## DS00941.11 – CG33306 protein, Drosophila melanogaster

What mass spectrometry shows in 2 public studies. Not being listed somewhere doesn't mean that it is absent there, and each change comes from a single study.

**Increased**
- whole third instar Drosophila melanogaster larvae | heterozygous atg2 mutation vs mtDNA mutator alone | 2.4-fold (n=4)
- whole third instar Drosophila melanogaster larvae | heterozygous dilp1 mutation vs mtDNA mutator alone | 2.9-fold (n=4)
- whole third instar Drosophila melanogaster larvae | heterozygous tim14 mutation vs mtDNA mutator alone | 3.5-fold (n=4)

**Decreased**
- dissected guts of adult male Drosophila melanogaster | P. entomophila infection (6 h) vs uninfected | 1.8-fold (n=5)
- dissected guts of adult male Drosophila melanogaster | P. entomophila infection (16 h) vs uninfected | 1.7-fold (n=5)
- dissected guts of adult female Drosophila melanogaster | P. entomophila infection (16 h) vs uninfected | quantified only in female uninfected (n=5)